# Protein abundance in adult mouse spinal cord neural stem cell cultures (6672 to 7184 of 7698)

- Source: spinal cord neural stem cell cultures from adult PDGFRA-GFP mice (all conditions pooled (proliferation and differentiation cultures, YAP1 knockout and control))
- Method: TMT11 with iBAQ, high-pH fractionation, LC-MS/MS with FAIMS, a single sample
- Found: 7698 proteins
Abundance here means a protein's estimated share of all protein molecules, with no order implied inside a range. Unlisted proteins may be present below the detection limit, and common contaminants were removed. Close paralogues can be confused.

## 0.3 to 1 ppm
- Alpha- and gamma-adaptin-binding protein p34 (Aagab)
- Phospholipid-transporting ATPase ABCA1 (Abca1)
- ATP-binding cassette sub-family A member 2 (Abca2)
- Phospholipid-transporting ATPase ABCA3 (Abca3)
- ABC-type organic anion transporter ABCA8B (Abca8b)
- Monoacylglycerol lipase ABHD2 (Abhd2)
- 1-acylglycerol-3-phosphate O-acyltransferase ABHD5 (Abhd5)
- Ankyrin repeat and BTB/POZ domain-containing protein 2 (Abtb2)
- Long-chain-fatty-acid--CoA ligase 5 (Acsl5)
- Activin receptor type-1B (Acvr1b)
- Adenylate cyclase type 8 (Adcy8)
- Apoptosis-enhancing nuclease (Aen)
- Jouberin (Ahi1)
- Adenylate kinase isoenzyme 5 (Ak5)
- A-kinase anchor protein 5 (Akap5)
- tRNA (carboxymethyluridine(34)-5-O)-methyltransferase ALKBH8 (Alkbh8)
- Ankyrin repeat domain-containing protein 27 (Ankrd27)
- Serine/threonine-protein phosphatase 6 regulatory ankyrin repeat subunit C (Ankrd52)
- AP-4 complex subunit beta-1 (Ap4b1)
- AP-5 complex subunit zeta-1 (Ap5z1)
- Aprataxin and PNK-like factor (Aplf)
- Rho GTPase-activating protein 10 (Arhgap10)
- Rho GTPase-activating protein 19 (Arhgap19)
- Rho GTPase-activating protein 23 (Arhgap23)
- Rho guanine nucleotide exchange factor 10 (Arhgef10)
- AT-rich interactive domain-containing protein 4A (Arid4a)
- Aryl hydrocarbon receptor nuclear translocator (Arnt)
- Neutral ceramidase (Asah2)
- Ankyrin repeat and SOCS box protein 6 (Asb6)
- Abnormal spindle-like microcephaly-associated protein homolog (Aspm)
- ATPase family AAA domain-containing protein 2 (Atad2)
- ATPase family AAA domain-containing protein 5 (Atad5)
- Autophagy-related protein 9A (Atg9a)
- Polyamine-transporting ATPase 13A2 (Atp13a2)
- Copper-transporting ATPase 1 (Atp7a)
- Probable phospholipid-transporting ATPase IIB (Atp9b)
- Ataxin-1-like (Atxn1l)
- Tyrosine-protein kinase receptor UFO (Axl)
- Beta-1,4-galactosyltransferase 7 (B4galt7)
- Ubiquitin carboxyl-terminal hydrolase BAP1 (Bap1)
- BBSome complex member BBS2 (Bbs2)
- BBSome complex member BBS7 (Bbs7)
- Protein PTHB1 (Bbs9)
- HMG box transcription factor BBX (Bbx)
- Breast cancer anti-estrogen resistance protein 1 (Bcar1)
- B-cell CLL/lymphoma 9 protein (Bcl9)
- Bone morphogenetic protein 3 (Bmp3)
- Serine/threonine-protein kinase B-raf (Braf)
- Bromodomain-containing protein 1 (Brd1)
- Breast cancer metastasis-suppressor 1 homolog (Brms1)
- Serine/threonine-protein kinase BRSK1 (Brsk1)
- BTB/POZ domain-containing protein 9 (Btbd9)
- Mitotic checkpoint serine/threonine-protein kinase BUB1 (Bub1)
- BUD13 homolog (Bud13)
- C2 domain-containing protein 3 (C2cd3)
- Carbonic anhydrase 3 (Ca3)
- Calcineurin-binding protein cabin-1 (Cabin1)
- Cell adhesion molecule 3 (Cadm3)
- Calcium-dependent secretion activator 1 (Cadps)
- Calmodulin-lysine N-methyltransferase (Camkmt)
- Caspase recruitment domain-containing protein 19 (Card19)
- Caspase-8 (Casp8)
- Coiled-coil domain containing 168 (Ccdc168)
- OX-2 membrane glycoprotein (Cd200)
- CD276 antigen (Cd276)
- Hsp90 co-chaperone Cdc37 (Cdc37)
- Cell division cycle-associated protein 2 (Cdca2)
- Cell division cycle-associated protein 7 (Cdca7)
- Cadherin-10 (Cdh10)
- Cadherin-20 (Cdh20)
- Cyclin-dependent kinase 12 (Cdk12)
- Cyclin-dependent kinase 13 (Cdk13)
- Cadherin EGF LAG seven-pass G-type receptor 2 (Celsr2)
- Centromere protein C (Cenpc)
- Centromere-associated protein E (Cenpe)
- Centromere protein F (Cenpf)
- Centrosomal protein of 131 kDa (Cep131)
- Centrosomal protein of 135 kDa (Cep135)
- Centrosome-associated protein CEP250 (Cep250)
- Centrosome-associated protein 350 (Cep350)
- Chromodomain-helicase-DNA-binding protein 2 (Chd2)
- Charged multivesicular body protein 7 (Chmp7)
- N-chimaerin (Chn1)
- Carbohydrate sulfotransferase 11 (Chst11)
- Collagen alpha-1(III) chain (Col3a1)
- Collagen alpha-2(V) chain (Col5a2)
- Cryptochrome-2 (Cry2)
- Quinone oxidoreductase (Cryz)
- Cytoplasmic tRNA 2-thiolation protein 1 (Ctu1)
- CWF19-like protein 2 (Cwf19l2)
- Cytoplasmic FMR1-interacting protein 2 (Cyfip2)
- Disabled homolog 2-interacting protein (Dab2ip)
- DDB1- and CUL4-associated factor 6 (Dcaf6)
- Protocadherin-16 (Dchs1)
- mRNA-decapping enzyme 1A (Dcp1a)
- DNA damage-binding protein 2 (Ddb2)
- Discoidin domain-containing receptor 2 (Ddr2)
- ATP-dependent DNA helicase DDX11 (Ddx11)
- ATP-dependent RNA helicase DDX25 (Ddx25)
- Differentially expressed in FDCP 8 (Def8)
- DENN domain-containing protein 11 (Dennd11)
- DENN domain-containing protein 1A (Dennd1a)
- DENN domain-containing protein 5B (Dennd5b)
- DEP domain-containing mTOR-interacting protein (Deptor)
- Integral membrane protein DGCR2/IDD (Dgcr2)
- Diacylglycerol kinase beta (Dgkb)
- Diacylglycerol kinase delta (Dgkd)
- Diacylglycerol kinase eta (Dgkh)
- Protein diaphanous homolog 3 (Diaph3)
- Disco-interacting protein 2 homolog A (Dip2a)
- Dynein axonemal assembly factor 9 (Dnaaf9)
- DnaJ homolog subfamily C member 28 (Dnajc28)
- Dynamin-1 (Dnm1)
- Dynamin-3 (Dnm3)
- Protein DOP1B (Dop1b)
- 2-(3-amino-3-carboxypropyl)histidine synthase subunit 2 (Dph2)
- Protein C-mannosyl-transferase DPY19L3 (Dpy19l3)
- Sister chromatid cohesion protein DCC1 (DSCC1)
- Denticleless protein homolog (Dtl)
- Probable E3 ubiquitin-protein ligase DTX3 (Dtx3)
- tRNA-dihydrouridine(20) synthase [NAD(P)+]-like (Dus2)
- Transcription factor E2F3 (E2f3)
- Transcription factor E4F1 (E4f1)
- Protein EFR3 homolog A (Efr3a)
- Eukaryotic translation initiation factor 2-alpha kinase 3 (Eif2ak3)
- ELAV-like protein 3 (Elavl3)
- RNA polymerase II elongation factor ELL (Ell)
- ER membrane protein complex subunit 10 (Emc10)
- Glutamyl aminopeptidase (Enpep)
- Protein EOLA1 (Eola1)
- E1A-binding protein p400 (Ep400)
- Ephrin type-B receptor 2 (Ephb2)
- Receptor tyrosine-protein kinase erbB-4 (Erbb4)
- N-acetyltransferase ESCO2 (Esco2)
- Exostosin-2 (Ext2)
- Protein phosphatase EYA1 (Eya1/Eya4)
- Protein FAM110A (Fam110a)
- Family with sequence similarity 184, member A (Fam184a)
- Protein FAM185A (Fam185a)
- Protein FAM193A (Fam193a)
- Protein FAM193B (Fam193b)
- Family with sequence similarity 98, member C (Fam98c)
- F-box/LRR-repeat protein 16 (Fbxl16)
- F-box and leucine-rich repeat protein 18 (Fbxl18)
- F-box only protein 10 (Fbxo10)
- F-box only protein 5 (Fbxo5)
- Protein fem-1 homolog B (Fem1b)
- FYVE, RhoGEF and PH domain-containing protein 1 (Fgd1)
- Fidgetin-like protein 1 (Fignl1)
- Flt3-interacting zinc finger protein 1 (Fiz1)
- Peptidyl-prolyl cis-trans isomerase FKBP10 (Fkbp10)
- Ribitol 5-phosphate transferase FKRP (Fkrp)
- FAD synthase (Flad1)
- Forkhead box protein O3 (Foxo3)
- Forkhead box protein P1 (Foxp1)
- FPPCON_ENSBTAP00000024146
- Extracellular matrix organizing protein FRAS1 (Fras1)
- Protein furry homolog (Fry)
- Plasma alpha-L-fucosidase (Fuca2)
- N-acetylgalactosamine-6-sulfatase (Galns)
- Polypeptide N-acetylgalactosaminyltransferase 10 (Galnt10)
- Polypeptide N-acetylgalactosaminyltransferase 17 (Galnt17)
- Neutral alpha-glucosidase C (Ganc)
- Granule associated Rac and RHOG effector 1 (Garre1)
- GATA zinc finger domain-containing protein 1 (Gatad1)
- Glutamyl-tRNA(Gln) amidotransferase subunit B, mitochondrial (Gatb)
- GRB10-interacting GYF protein 1 (Gigyf1)
- Guanine nucleotide-binding protein G(z) subunit alpha (Gnaz)
- Guanine nucleotide-binding protein G(I)/G(S)/G(O) subunit gamma-2 (Gng2)
- Golgin subfamily A member 4 (Golga4)
- G patch domain-containing protein 1 (Gpatch1)
- G patch domain-containing protein 11 (Gpatch11)
- G patch domain-containing protein 8 (Gpatch8)
- Protein Aster-B (Gramd1b)
- GRAM domain-containing protein 2B (Gramd2b)
- Glutamate receptor ionotropic, delta-2 (Grid2)
- tRNA-queuosine alpha-mannosyltransferase (Gtdc1)
- GTP-binding protein 10 (Gtpbp10)
- GTP-binding protein 2 (Gtpbp2)
- Guanylate cyclase soluble subunit beta-1 (Gucy1b1)
- E3 ubiquitin-protein ligase HACE1 (Hace1)
- Serine/threonine-protein kinase haspin (Haspin)
- Host cell factor 2 (Hcfc2)
- Histone deacetylase 5 (Hdac5)
- Histone deacetylase 7 (Hdac7)
- Hdc homolog, cell cycle regulator (Heca)
- E3 ubiquitin-protein ligase HERC2 (Herc2)
- Protein HEXIM2 (Hexim2)
- Helicase-like transcription factor (Hltf)
- Abasic site processing protein HMCES (Hmces)
- High mobility group protein 2-like 1 (Hmgxb4)
- Heme oxygenase 1 (Hmox1)
- ICOS ligand (Icoslg)
- Non-homologous end joining factor IFFO1 (Iffo1/Iffo2)
- Interferon alpha/beta receptor 2 (Ifnar2)
- Intraflagellar transport protein 27 homolog (Ift27)
- Inverted formin-2 (Inf2)
- Inositol polyphosphate 5-phosphatase K (Inpp5k)
- Insulin receptor (Insr)
- Integrator complex subunit 2 (Ints2)
- Interleukin-1 receptor-associated kinase 1 (Irak1)
- Iron-responsive element-binding protein 2 (Ireb2)
- Insulin receptor substrate 1 (Irs1)
- Kalirin (Kalrn)
- KN motif and ankyrin repeat domain-containing protein 2 (Kank2)
- KAT8 regulatory NSL complex subunit 1 (Kansl1)
- KAT8 regulatory NSL complex subunit 3 (Kansl3)
- Histone acetyltransferase KAT7 (Kat7)
- Kelch repeat and BTB domain-containing protein 4 (Kbtbd4)
- Kelch repeat and BTB (POZ) domain containing 7 (Kbtbd7)
- Lysine-specific demethylase 4B (Kdm4b)
- Lysine-specific demethylase 4C (Kdm4c)
- Lysine-specific demethylase 5B (Kdm5b)
- Lysine-specific demethylase 6A (Kdm6a)
- Bifunctional peptidase and arginyl-hydroxylase JMJD5 (Kdm8)
- Protein hinderin (Kiaa1328)
- Kinesin-like protein KIF13A (Kif13a)
- Kinesin-like protein KIF1C (Kif1c)
- Kinesin-like protein KIF21A (Kif21a)
- Kinesin-like protein KIFC1 (Kifc1)
- Kin of IRRE-like protein 1 (Kirrel1)
- Kelch-like protein 11 (Klhl11)
- Kelch-like protein 25 (Klhl25)
- Histone-lysine N-methyltransferase 2A (Kmt2a)
- Histone-lysine N-methyltransferase 2B (Kmt2b)
- Serine/threonine-protein kinase LATS1 (Lats1)
- DNA ligase 4 (Lig4)
- Lysophospholipid acyltransferase LPCAT4 (Lpcat4)
- Lipopolysaccharide-responsive and beige-like anchor protein (Lrba)
- Low-density lipoprotein receptor-related protein 1B (Lrp1b)
- Low-density lipoprotein receptor-related protein 4 (Lrp4)
- Volume-regulated anion channel subunit LRRC8D (Lrrc8d)
- Latent-transforming growth factor beta-binding protein 3 (Ltbp3)
- ADP-ribose glycohydrolase MACROD2 (Macrod2)
- Melanoma-associated antigen E1 (Magee1)
- alpha-1,2-Mannosidase (Man1c1)
- Microtubule-associated protein 6 (Map6)
- C-Jun-amino-terminal kinase-interacting protein 1 (Mapk8ip1)
- Serine/threonine-protein kinase MARK1 (Mark1)
- Myc-associated zinc finger protein (Maz)
- Metallo-beta-lactamase domain-containing protein 1 (Mblac1)
- Membrane-bound transcription factor site-1 protease (Mbtps1)
- Microspherule protein 1 (Mcrs1)
- MAM domain-containing glycosylphosphatidylinositol anchor protein 2 (Mdga2)
- Malignant fibrous histiocytoma-amplified sequence 1 homolog (Mfhas1)
- Mitofusin-2 (Mfn2)
- Methylated-DNA--protein-cysteine methyltransferase (Mgmt)
- [F-actin]-monooxygenase MICAL3 (Mical3)
- Mitochondrial dynamics protein MID51 (Mief1)
- Mixed lineage kinase domain-like protein (Mlkl)
- Protein AF-10 (Mllt10)
- Protein MMS22-like (Mms22l)
- MPN domain-containing protein (Mpnd)
- MAGUK p55 subfamily member 7 (Mpp7)
- Male-specific lethal 1 homolog (Msl1)
- Metastasis-associated protein MTA3 (Mta3)
- Metal-response element-binding transcription factor 2 (Mtf2)
- Mitochondrial fission regulator 1 (Mtfr1)
- Mitochondrial fission regulator 1-like (Mtfr1l)
- 5-taurinomethyluridine-[tRNA] synthase subunit MTO1, mitochondrial (Mto1)
- Methionine synthase reductase (Mtrr)
- Protein MTSS 1 (Mtss1)
- Microtubule-associated tumor suppressor 1 homolog (Mtus1)
- Myb-related protein B (Mybl2)
- Myeloid differentiation primary response protein MyD88 (Myd88)
- Myoneurin (Mynn)
- Unconventional myosin-XIX (Myo19)
- Myoferlin (Myof)
- Myogenesis-regulating glycosidase (Myorg)
- Deubiquitinase MYSM1 (Mysm1)
- N-alpha-acetyltransferase 16, NatA auxiliary subunit (Naa16)
- N-acetylglucosamine-1-phosphodiester alpha-N-acetylglucosaminidase (Nagpa)
- Nav2
- Neuron navigator 3 (Nav3)
- Serine/threonine-protein kinase Nek4 (Nek4)
- Protein kinase C-binding protein NELL2 (Nell2)
- Neuroguidin (Ngdn)
- Nidogen-1 (Nid1)
- Ninein (Nin)
- NKAP domain containing 1 (Nkapd1)
- Neurogenic locus notch homolog protein 2 (Notch2)
- Protein NPAT (Npat)
- Neural proliferation differentiation and control protein 1 (Npdc1)
- Nephrocystin-4 (Nphp4)
- GATOR1 complex protein NPRL3 (Nprl3)
- Neuronal pentraxin receptor (Nptxr)
- Nuclear receptor subfamily 2 group F member 6 (Nr2f6)
- Histone-lysine N-methyltransferase NSD3 (Nsd3)
- Cancer-related nucleoside-triphosphatase homolog (Ntpcr)
- U8 snoRNA-decapping enzyme (Nudt16)
- NXPE family member 4 (Nxpe4)
- Outer dense fiber protein 2 (Odf2)
- N-glycosylase/DNA lyase (Ogg1)
- Oxysterol-binding protein-related protein 10 (Osbpl10)
- Phosphoprotein associated with glycosphingolipid-enriched microdomains 1 (Pag1)
- Poly(A) polymerase gamma (Papolg)
- Protein mono-ADP-ribosyltransferase PARP12 (Parp12)
- Protein mono-ADP-ribosyltransferase PARP3 (Parp3)
- POZ (BTB) and AT hook-containing zinc finger 1 (Patz1)
- PAX-interacting protein 1 (Paxip1)
- Pericentrin (Pcnt)
- Pecanex-like protein 3 (Pcnx3)
- Proprotein convertase subtilisin/kexin type 6 (Pcsk6)
- cGMP-inhibited 3',5'-cyclic phosphodiesterase 3B (Pde3b)
- Myomegalin (Pde4dip)
- [Pyruvate dehydrogenase [acetyl-transferring]]-phosphatase 1, mitochondrial (Pdp1)
- Inactive tyrosine-protein kinase PEAK1 (Peak1)
- Polyhomeotic-like protein 3 (Phc3)
- PHD finger protein 12 (Phf12)
- E3 SUMO-protein ligase PIAS3 (Pias3)
- Phosphatidylinositol N-acetylglucosaminyltransferase subunit Q (Pigq)
- Membrane-associated phosphatidylinositol transfer protein 2 (Pitpnm2)
- Inactive phospholipase C-like protein 2 (Plcl2)
- Perilipin-3 (Plin3)
- Myelin proteolipid protein (Plp1)
- Plexin-A2 (Plxna2)
- Patatin-like phospholipase domain-containing protein 2 (Pnpla2)
- Patatin-like phospholipase domain-containing protein 6 (Pnpla6)
- DNA-directed RNA polymerase I subunit RPA1 (Polr1a)
- DNA-directed RNA polymerase II subunit GRINL1A (Polr2m)
- DNA-directed RNA polymerase (Polr3a)
- DNA-directed RNA polymerase III subunit RPC4 (Polr3d)
- DNA-directed RNA polymerase III subunit RPC5 (Polr3e)
- Protein O-linked-mannose beta-1,2-N-acetylglucosaminyltransferase 1 (Pomgnt1)
- Protein O-mannosyl-transferase 2 (Pomt2)
- Serum paraoxonase/arylesterase 2 (Pon2)
- Protein-serine O-palmitoleoyltransferase porcupine (Porcn)
- Protection of telomeres protein 1 (Pot1)
- Liprin-beta-1 (Ppfibp1)
- Protein phosphatase 1D (Ppm1d)
- Protein phosphatase 1H (Ppm1h)
- Protein phosphatase 1 regulatory subunit 12B (Ppp1r12b)
- Protein phosphatase 1 regulatory subunit (Ppp1r3d)
- cGMP-dependent protein kinase 1 (Prkg1)
- Prospero homeobox protein 1 (Prox1)
- Proline rich 36 (Prr36)
- Proline rich Gla (G-carboxyglutamic acid) 1 (Prrg1)
- PH and SEC7 domain-containing protein 2 (Psd2)
- Pentatricopeptide repeat-containing protein 1, mitochondrial (Ptcd1)
- Receptor-type tyrosine-protein phosphatase mu (Ptprm)
- Purine-rich element-binding protein gamma (Purg)
- tRNA pseudouridine(38/39) synthase (Pus3)
- Protein C1orf43 homolog (Q8R092)
- Uncharacterized protein C19orf47 homolog (Q8R3Y5)
- R3H and coiled-coil domain-containing protein 1 (R3hcc1)
- Rab11 family-interacting protein 5 (Rab11fip5)
- Helicase ARIP4 (Rad54l2)
- Retinoic acid early-inducible protein 1-epsilon (Raet1e/Raet1c)
- Ankycorbin (Rai14)
- RNA guanine-N7 methyltransferase activating subunit (Ramac)
- Ras association (RalGDS/AF-6) and pleckstrin homology domains 1 (Raph1)
- RNA-binding motif protein, X chromosome (Rbmx)
- Roquin-1 (Rc3h1)
- Roquin-2 (Rc3h2)
- REST corepressor 3 (Rcor3)
- Retinol dehydrogenase 13 (Rdh13)
- Proto-oncogene c-Rel (Rel)
- DNA-binding protein REPIN1 (Repin1)
- All-trans-retinol 13,14-reductase (Retsat)
- Guanine nucleotide exchange factor subunit RIC1 (Ric1)
- Rapamycin-insensitive companion of mTOR (Rictor)
- Ribosomal oxygenase 1 (Riox1)
- Rearranged L-myc fusion sequence (Rlf)
- Rho-related GTP-binding protein RhoE (Rnd3)
- E3 ubiquitin-protein ligase RNF115 (Rnf115)
- E3 ubiquitin-protein ligase RNF216 (Rnf216)
- Protein fantom (Rpgrip1l)
- Ribonuclease P protein subunit p38 (Rpp38)
- Ribosomal protein S6 kinase alpha-1 (Rps6ka1)
- Ribosomal protein S6 kinase alpha-4 (Rps6ka4)
- Round spermatid basic protein 1-like (Rsbn1l)
- Retinoic acid receptor RXR-alpha (Rxra)
- Retinoic acid receptor RXR-beta (Rxrb)
- Sterile alpha motif domain-containing protein 1 (Samd1)
- Secretogranin-3 (Scg3)
- Protein-associating with the carboxyl-terminal domain of ezrin (Scyl3)
- Protein sel-1 homolog 3 (Sel1l3)
- Protein adenylyltransferase SelO, mitochondrial (Selenoo)
- Semaphorin-3A (Sema3a)
- Sentrin-specific protease 5 (Senp5)
- Sestrin-3 (Sesn3)
- SAGA-associated factor 29 (Sgf29)
- Serine/threonine-protein kinase Sgk3 (Sgk3)
- SH3 domain-binding protein 1 (Sh3bp1)
- SH3 domain-containing protein 19 (Sh3d19)
- NAD-dependent protein deacylase sirtuin-5, mitochondrial (Sirt5)
- NAD-dependent protein deacylase sirtuin-6 (Sirt6)
- Proton myo-inositol cotransporter (Slc2a13)
- Zinc transporter 6 (Slc30a6)
- Zinc transporter ZIP1 (Slc39a1)
- Metal cation symporter ZIP14 (Slc39a14)
- Solute carrier family 41 member 3 (Slc41a3)
- Sodium- and chloride-dependent taurine transporter (Slc6a6)
- Sodium/calcium exchanger 2 (Slc8a2)
- Sodium/hydrogen exchanger 9 (Slc9a9)
- SWI/SNF-related matrix-associated actin-dependent regulator of chromatin subfamily A member 2 (Smarca2)
- SWI/SNF-related matrix-associated actin-dependent regulator of chromatin subfamily D member 2 (Smarcd2)
- E3 ubiquitin-protein ligase SMURF2 (Smurf2/Smurf1)
- Sorting nexin-13 (Snx13)
- VPS10 domain-containing receptor SorCS1 (Sorcs1)
- Ankyrin repeat domain-containing protein SOWAHC (Sowahc)
- Striated muscle-specific serine/threonine-protein kinase (Speg)
- Spatacsin (Spg11)
- Spindle and centriole-associated protein 1 (Spice1)
- Spindlin-1 (Spin1)
- Testican-2 (Spock2)
- Signal peptide peptidase-like 2A (Sppl2a)
- SPRY domain-containing SOCS box protein 2 (Spsb2)
- Snf2-related CREBBP activator protein (Srcap)
- Protein phosphatase Slingshot homolog 1 (Ssh1)
- START domain-containing protein 10 (Stard10)
- Signal transducer and activator of transcription 2 (Stat2)
- Serine/threonine-protein kinase 11-interacting protein (Stk11ip)
- Stonin-1 (Ston1)
- Stonin-2 (Ston2)
- Syntaxin-binding protein 4 (Stxbp4)
- Rho GTPase-activating protein SYDE1 (Syde1)
- TAF5-like RNA polymerase II p300/CBP-associated factor-associated factor 65 kDa subunit 5L (Taf5l)
- Tafazzin (Tafazzin)
- Transport and Golgi organization protein 6 homolog (Tango6)
- Protein TASOR (Tasor)
- TatD DNase domain containing 2 (Tatdn2)
- TBC1 domain family member 1 (Tbc1d1)
- TBC1 domain family member 2B (Tbc1d2b)
- Transcription factor E2-alpha (Tcf3)
- T-complex protein 11-like protein 2 (Tcp11l2)
- Tyrosyl-DNA phosphodiesterase 2 (Tdp2)
- Tectonin beta-propeller repeat containing 2 (Tecpr2)
- Transcription factor Dp-1 (Tfdp1)
- TGF-beta receptor type-1 (Tgfbr1)
- Thrombospondin type-1 domain-containing protein 7A (Thsd7a)
- U6 snRNA (guanine-N(2))-methyltransferase THUMPD2 (Thumpd2)
- Toll-like receptor 3 (Tlr3)
- Transmembrane protein 115 (Tmem115)
- Transmembrane protein 131 (Tmem131)
- Transmembrane protein 135 (Tmem135)
- Transmembrane protein 198 (Tmem198b)
- Transmembrane protein 229A (Tmem229a)
- Trimeric intracellular cation channel type B (Tmem38b)
- Meckelin (Tmem67)
- Protein O-mannosyl-transferase TMTC2 (Tmtc2)
- Activated CDC42 kinase 1 (Tnk2)
- Poly [ADP-ribose] polymerase tankyrase-2 (Tnks2)
- Tenascin-R (Tnr)
- Trinucleotide repeat-containing gene 6C protein (Tnrc6c)
- Tensin-1 (Tns1)
- Tensin-2 (Tns2)
- Trafficking protein particle complex subunit 10 (Trappc10)
- Tripartite motif-containing protein 26 (Trim26)
- E3 ubiquitin-protein ligase TRIM35 (Trim35)
- E3 ubiquitin-protein ligase TRIM47 (Trim47)
- E3 ubiquitin-protein ligase TRIM8 (Trim8)
- Mitochondrial tRNA-specific 2-thiouridylase 1 (Trmu)
- Transient receptor potential cation channel subfamily M member 7 (Trpm7)
- tRNA-splicing endonuclease subunit Sen54 (Tsen54)
- Tetraspanin-9 (Tspan9)
- U5 small nuclear ribonucleoprotein TSSC4 (Tssc4)
- Tetratricopeptide repeat domain 13 (Ttc13)
- Tetratricopeptide repeat protein 17 (Ttc17)
- Tetratricopeptide repeat protein 7B (Ttc7b)
- Protein tweety homolog 1 (Ttyh1)
- Tubby-related protein 4 (Tulp4)
- Beta-taxilin (Txlnb)
- Thioredoxin domain-containing protein 11 (Txndc11)
- Thioredoxin-interacting protein (Txnip)
- Non-receptor tyrosine-protein kinase TYK2 (Tyk2)
- Uveal autoantigen with coiled-coil domains and ankyrin repeats (Uaca)
- UDP-glucuronosyltransferase 1A6 (Ugt1a6)
- Up-regulator of cell proliferation (Urgcp)
- Ubiquitin carboxyl-terminal hydrolase 16 (Usp16)
- Ubiquitin carboxyl-terminal hydrolase 25 (Usp25)
- Ubiquitin carboxyl-terminal hydrolase 38 (Usp38)
- Ubiquitin carboxyl-terminal hydrolase 42 (Usp42)
- Vacuolar protein sorting 13D (Vps13d)
- V-set and immunoglobulin domain-containing protein 10 (Vsig10)
- WD repeat-containing protein 19 (Wdr19)
- WD repeat domain phosphoinositide-interacting protein 3 (Wdr45b)
- WD repeat-containing protein 47 (Wdr47)
- GATOR2 complex protein WDR59 (Wdr59)
- Integrator complex assembly factor WDR73 (Wdr73)
- WD repeat-containing protein 75 (Wdr75)
- WD repeat-containing protein 90 (Wdr90)
- Wee1-like protein kinase (Wee1)
- Telomerase Cajal body protein 1 (Wrap53)
- WD repeat-containing protein WRAP73 (Wrap73)
- NEDD4-like E3 ubiquitin-protein ligase WWP2 (Wwp2)
- E3 ubiquitin-protein ligase XIAP (Xiap)
- Zinc finger CCCH-type antiviral protein 1-like (Zc3hav1l)
- Zinc finger C4H2 domain-containing protein (Zc4h2)
- Palmitoyltransferase ZDHHC20 (Zdhhc20)
- Zinc finger protein 101 (Zfp101)
- Zinc finger protein 180 (Zfp180)
- Zinc finger protein 358 (Zfp358)
- Zinc finger protein 719 (Zfp719)
- Zinc finger protein 825 (Zfp825)
- Zinc finger protein 869 (Zfp869)
- Zinc finger protein interacting with ribonucleoprotein K (Zik1)
- Zinc finger with KRAB and SCAN domains 4 (Zkscan4)
- Zinc finger MYM-type protein 3 (Zmym3)
- Zinc finger MYND domain-containing protein 11 (Zmynd11)
- Zinc finger protein 131 (Znf131)
- Zinc finger protein 32 (Znf32)
- Zinc finger protein 346 (Znf346)
- Zinc finger protein 354C (Znf354c)
- Zinc finger protein 414 (Znf414)
- Zinc finger protein 423 (Znf423)
- Zinc finger protein 431 (Znf431)
- Zinc finger protein 496 (Znf496)
- Zinc finger protein 654 (Znf654)
- Zinc finger protein 655 (Znf655)
- Zinc finger protein 787 (Znf787)
- Zinc finger protein 8 (Znf8)
- Zinc finger protein 800 (Znf800)